Danio rerio ywhaz (14-3-3 protein zeta/delta)

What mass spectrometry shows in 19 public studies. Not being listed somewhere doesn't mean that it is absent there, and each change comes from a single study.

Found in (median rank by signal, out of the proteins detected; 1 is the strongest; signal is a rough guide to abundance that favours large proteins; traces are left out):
  endothelial cells; rank 100 of 2000 (1 study)
  larval trunk; rank 180 of 5700 (1 study)
  testis; rank 88 of 1100 (1 study)
  sperm; rank 270 of 4700 (1 study)
  atrium; rank 330 of 5300 (1 study)
  embryo; rank 310 of 3800 (3 studies, 56 to 420)
  eye; rank 200 of 1700 (2 studies, 140 to 270)
  liver; rank 380 of 5200 (1 study)
  larva; rank 320 of 3700 (2 studies, 240 to 410)
  PAC2 cells; rank 490 of 6400 (1 study)
  ventricle; rank 440 of 5000 (1 study)
  tectum and habenula; rank 190 of 720 (1 study)
  telencephalon; rank 240 of 700 (1 study)
  heart atrium; rank 280 of 830 (1 study)
  heart; rank 440 of 1200 (1 study)

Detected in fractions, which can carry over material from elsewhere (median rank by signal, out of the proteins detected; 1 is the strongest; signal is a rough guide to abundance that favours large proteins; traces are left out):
  skeletal muscle, mitochondria; rank 120 of 1100 (1 study)
  lens, cortex; rank 200 of 1600 (1 study)
  lens, nucleus; rank 230 of 1500 (1 study)
  retina photoreceptors, outer segments; rank 300 of 1000 (1 study)